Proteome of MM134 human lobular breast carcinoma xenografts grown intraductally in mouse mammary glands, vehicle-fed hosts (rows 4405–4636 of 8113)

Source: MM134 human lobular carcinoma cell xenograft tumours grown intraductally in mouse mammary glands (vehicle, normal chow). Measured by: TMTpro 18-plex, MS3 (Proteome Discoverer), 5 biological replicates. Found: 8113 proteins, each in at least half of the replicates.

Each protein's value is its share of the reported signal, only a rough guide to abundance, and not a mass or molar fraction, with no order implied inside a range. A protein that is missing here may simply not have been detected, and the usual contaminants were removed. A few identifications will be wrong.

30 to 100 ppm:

| gene | protein id | matched species |
| --- | --- | --- |
| Aacs | Q9D2R0 | Mus musculus |
| AASS | Q9UDR5 | Homo sapiens |
| ABCD1 | P33897 | Homo sapiens |
| ABCD3 | P28288 | Homo sapiens |
| Abhd5 | Q9DBL9 | Mus musculus |
| ABL1 | P00519 | Homo sapiens |
| ACSM3 | Q53FZ2 | Homo sapiens |
| ACSS2 | Q9NR19 | Homo sapiens |
| Acyp1 | P56376 | Mus musculus |
| Adss2 | P46664 | Mus musculus |
| Anapc2 | Q8BZQ7 | Mus musculus |
| ANKLE2 | Q86XL3 | Homo sapiens |
| Apool | Q78IK4 | Mus musculus |
| ARAF | P10398 | Homo sapiens |
| Arhgap5 | P97393 | Mus musculus |
| ARHGEF1 | Q92888 | Homo sapiens |
| ARHGEF5 | Q12774 | Homo sapiens |
| ARID1B | Q8NFD5 | Homo sapiens |
| ARL6IP5 | O75915 | Homo sapiens |
| Arpc5 | Q9CPW4 | Mus musculus |
| Atl3 | Q91YH5 | Mus musculus |
| ATP2A2 | P16615 | Homo sapiens |
| Atp5po | Q9DB20 | Mus musculus |
| BLOC1S1 | P78537 | Homo sapiens |
| BORCS7 | Q96B45 | Homo sapiens |
| Bpnt1 | Q9Z0S1 | Mus musculus |
| BRD2 | P25440 | Homo sapiens |
| C19orf25 | Q9UFG5 | Homo sapiens |
| C8orf33 | Q9H7E9 | Homo sapiens |
| C9 | P06683 | Mus musculus |
| CAPN13 | Q6MZZ7 | Homo sapiens |
| CAPN7 | Q9Y6W3 | Homo sapiens |
| CBX8 | Q9HC52 | Homo sapiens |
| Cct2 | P80314 | Mus musculus |
| Cd68 | P31996 | Mus musculus |
| CDC42BPA | Q5VT25 | Homo sapiens |
| CENPS | Q8N2Z9 | Homo sapiens |
| CHCHD2 | Q9Y6H1 | Homo sapiens |
| CKB | P12277 | Homo sapiens |
| Clca3a1 | Q9QX15 | Mus musculus |
| Cnn2 | Q08093 | Mus musculus |
| CNOT3 | O75175 | Homo sapiens |
| CNPY2 | Q9Y2B0 | Homo sapiens |
| COA3 | Q9Y2R0 | Homo sapiens |
| COG4 | Q9H9E3 | Homo sapiens |
| COPRS | Q9NQ92 | Homo sapiens |
| CPOX | P36551 | Homo sapiens |
| Cpt1a | P97742 | Mus musculus |
| CROT | Q9UKG9 | Homo sapiens |
| CRYM | Q14894 | Homo sapiens |
| CTBP2 | P56545 | Homo sapiens |
| Cth | Q8VCN5 | Mus musculus |
| Cyb5b | Q9CQX2 | Mus musculus |
| Cyp4b1 | Q64462 | Mus musculus |
| DCTN5 | Q9BTE1 | Homo sapiens |
| DDX19B | Q9UMR2 | Homo sapiens |
| Ddx21 | Q9JIK5 | Mus musculus |
| DGKZ | Q13574 | Homo sapiens |
| Dglucy | Q8BH86 | Mus musculus |
| Dhrs1 | Q99L04 | Mus musculus |
| Dhrs4 | Q99LB2 | Mus musculus |
| DHX36 | Q9H2U1 | Homo sapiens |
| DHX38 | Q92620 | Homo sapiens |
| DNAJC19 | Q96DA6 | Homo sapiens |
| DNPH1 | O43598 | Homo sapiens |
| Dusp3 | Q9D7X3 | Mus musculus |
| Eci3 | Q78JN3 | Mus musculus |
| Eif2a | Q8BJW6 | Mus musculus |
| EIF2B4 | Q9UI10 | Homo sapiens |
| EPB41L5 | Q9HCM4 | Homo sapiens |
| EPHB3 | P54753 | Homo sapiens |
| Esr1 | P19785 | Mus musculus |
| Esyt1 | Q3U7R1 | Mus musculus |
| Ethe1 | Q9DCM0 | Mus musculus |
| FAM234A | Q9H0X4 | Homo sapiens |
| Fam3c | Q91VU0 | Mus musculus |
| Fam98b | Q80VD1 | Mus musculus |
| FARS2 | O95363 | Homo sapiens |
| FKBP2 | P26885 | Homo sapiens |
| Fkbp4 | P30416 | Mus musculus |
| GALNT2 | Q10471 | Homo sapiens |
| Gars1 | Q9CZD3 | Mus musculus |
| GATAD2A | Q86YP4 | Homo sapiens |
| Gbp7 | Q91Z40 | Mus musculus |
| Gid8 | Q9D7M1 | Mus musculus |
| GIGYF1 | O75420 | Homo sapiens |
| GINS3 | Q9BRX5 | Homo sapiens |
| GMPPB | Q9Y5P6 | Homo sapiens |
| GPC3 | P51654 | Homo sapiens |
| Grpel1 | Q99LP6 | Mus musculus |
| GRWD1 | Q9BQ67 | Homo sapiens |
| GSTCD | Q8NEC7 | Homo sapiens |
| Hcls1 | P49710 | Mus musculus |
| HGH1 | Q9BTY7 | Homo sapiens |
| Hibadh | Q99L13 | Mus musculus |
| Hmgn3 | Q9DCB1 | Mus musculus |
| HMOX1 | P09601 | Homo sapiens |
| Hnrnpl | Q8R081 | Mus musculus |
| HPCAL1 | P37235 | Homo sapiens |
| Hs1bp3 | Q3TC93 | Mus musculus |
| Hsd17b8 | P50171 | Mus musculus |
| HTATIP2 | Q9BUP3 | Homo sapiens |
| Il16 | O54824 | Mus musculus |
| ISCA1 | Q9BUE6 | Homo sapiens |
| JAK1 | P23458 | Homo sapiens |
| KIAA2013 | Q8IYS2 | Homo sapiens |
| Krt19 | P19001 | Mus musculus |
| Lamc3 | Q9R0B6 | Mus musculus |
| LAMTOR1 | Q6IAA8 | Homo sapiens |
| Lgals9 | O08573 | Mus musculus |
| Lman1 | Q9D0F3 | Mus musculus |
| Lpcat3 | Q91V01 | Mus musculus |
| LRRC8E | Q6NSJ5 | Homo sapiens |
| LYSMD2 | Q8IV50 | Homo sapiens |
| Mapre1 | Q61166 | Mus musculus |
| MARK3 | P27448 | Homo sapiens |
| MBD1 | Q9UIS9 | Homo sapiens |
| MBLAC2 | Q68D91 | Homo sapiens |
| MEPCE | Q7L2J0 | Homo sapiens |
| METTL15 | A6NJ78 | Homo sapiens |
| Mettl9 | Q9EPL4 | Mus musculus |
| MFSD10 | Q14728 | Homo sapiens |
| MGST3 | O14880 | Homo sapiens |
| MMTAG2 | Q9BU76 | Homo sapiens |
| MOV10 | Q9HCE1 | Homo sapiens |
| MRPL40 | Q9NQ50 | Homo sapiens |
| MRPS9 | P82933 | Homo sapiens |
| MT-ND2 | P03891 | Homo sapiens |
| Mtm1 | Q9Z2C5 | Mus musculus |
| MUC2 | Q02817 | Homo sapiens |
| MVB12A | Q96EY5 | Homo sapiens |
| Nampt | Q99KQ4 | Mus musculus |
| Ncam1 | P13595 | Mus musculus |
| NCAPH2 | Q6IBW4 | Homo sapiens |
| NCOR1 | O75376 | Homo sapiens |
| NCS1 | P62166 | Homo sapiens |
| Ndufs2 | Q91WD5 | Mus musculus |
| Ndufs4 | Q9CXZ1 | Mus musculus |
| NECAP2 | Q9NVZ3 | Homo sapiens |
| NMES1 | Q9C002 | Homo sapiens |
| Noc3l | Q8VI84 | Mus musculus |
| NR2C2 | P49116 | Homo sapiens |
| Nucks1 | Q80XU3 | Mus musculus |
| NUP188 | Q5SRE5 | Homo sapiens |
| NXF1 | Q9UBU9 | Homo sapiens |
| OARD1 | Q9Y530 | Homo sapiens |
| Oplah | Q8K010 | Mus musculus |
| ORC2 | Q13416 | Homo sapiens |
| P3h1 | Q3V1T4 | Mus musculus |
| PACS2 | Q86VP3 | Homo sapiens |
| Pafah1b3 | Q61205 | Mus musculus |
| PAM16 | Q9Y3D7 | Homo sapiens |
| PARP10 | Q53GL7 | Homo sapiens |
| PBRM1 | Q86U86 | Homo sapiens |
| Pepd | Q11136 | Mus musculus |
| PHF8 | Q9UPP1 | Homo sapiens |
| PHLDB3 | Q6NSJ2 | Homo sapiens |
| Phyhd1 | Q9DB26 | Mus musculus |
| Plod1 | Q9R0E2 | Mus musculus |
| PML | P29590 | Homo sapiens |
| Pnkp | Q9JLV6 | Mus musculus |
| Pofut2 | Q8VHI3 | Mus musculus |
| POLD4 | Q9HCU8 | Homo sapiens |
| POLR2C | P19387 | Homo sapiens |
| Ppp3cc | P48455 | Mus musculus |
| PRCP | P42785 | Homo sapiens |
| PRKAA1 | Q13131 | Homo sapiens |
| Prnp | P04925 | Mus musculus |
| PSMF1 | Q92530 | Homo sapiens |
| Ptbp1 | P17225 | Mus musculus |
| Ptgr1 | Q91YR9 | Mus musculus |
| Ptpa | P58389 | Mus musculus |
| PUS1 | Q9Y606 | Homo sapiens |
| PYGO2 | Q9BRQ0 | Homo sapiens |
| Q91WE4 | Q91WE4 | Mus musculus |
| RAB15 | P59190 | Homo sapiens |
| RBCK1 | Q9BYM8 | Homo sapiens |
| RBM23 | Q86U06 | Homo sapiens |
| RBM47 | A0AV96 | Homo sapiens |
| Rbp7 | Q9EPC5 | Mus musculus |
| RELA | Q04206 | Homo sapiens |
| REXO4 | Q9GZR2 | Homo sapiens |
| RINT1 | Q6NUQ1 | Homo sapiens |
| RNASEH2A | O75792 | Homo sapiens |
| RPL34 | P49207 | Homo sapiens |
| RPS27 | P42677 | Homo sapiens |
| SBDS | Q9Y3A5 | Homo sapiens |
| SDE2 | Q6IQ49 | Homo sapiens |
| SFXN2 | Q96NB2 | Homo sapiens |
| Sh3gl1 | Q62419 | Mus musculus |
| SIPA1L1 | O43166 | Homo sapiens |
| SLC30A1 | Q9Y6M5 | Homo sapiens |
| SLC8A2 | Q9UPR5 | Homo sapiens |
| SMC6 | Q96SB8 | Homo sapiens |
| SMIM12 | Q96EX1 | Homo sapiens |
| Smoc1 | Q8BLY1 | Mus musculus |
| SNX17 | Q15036 | Homo sapiens |
| SP2 | Q02086 | Homo sapiens |
| Spag7 | Q7TNE3 | Mus musculus |
| Stam2 | O88811 | Mus musculus |
| STK10 | O94804 | Homo sapiens |
| Sun2 | Q8BJS4 | Mus musculus |
| SUPT16H | Q9Y5B9 | Homo sapiens |
| SWAP70 | Q9UH65 | Homo sapiens |
| TASP1 | Q9H6P5 | Homo sapiens |
| TAX1BP3 | O14907 | Homo sapiens |
| TGFB3 | P10600 | Homo sapiens |
| Thumpd1 | Q99J36 | Mus musculus |
| Thy1 | P01831 | Mus musculus |
| TIMELESS | Q9UNS1 | Homo sapiens |
| TIMM23 | O14925 | Homo sapiens |
| Tjp2 | Q9Z0U1 | Mus musculus |
| TMEM59 | Q9BXS4 | Homo sapiens |
| Tmx1 | Q8VBT0 | Mus musculus |
| TRMT112 | Q9UI30 | Homo sapiens |
| Twf1 | Q91YR1 | Mus musculus |
| Ugdh | O70475 | Mus musculus |
| UGP2 | Q16851 | Homo sapiens |
| Ugp2 | Q91ZJ5 | Mus musculus |
| USP40 | Q9NVE5 | Homo sapiens |
| USP48 | Q86UV5 | Homo sapiens |
| VAC14 | Q08AM6 | Homo sapiens |
| Vdac1 | Q60932 | Mus musculus |
| Vdac2 | Q60930 | Mus musculus |
| VPS35 | Q96QK1 | Homo sapiens |
| WDR19 | Q8NEZ3 | Homo sapiens |
| WDR3 | Q9UNX4 | Homo sapiens |
| WDR43 | Q15061 | Homo sapiens |
| XPA | P23025 | Homo sapiens |
| YTHDC1 | Q96MU7 | Homo sapiens |
| Zmiz1 | Q6P1E1 | Mus musculus |
| ZNF512 | Q96ME7 | Homo sapiens |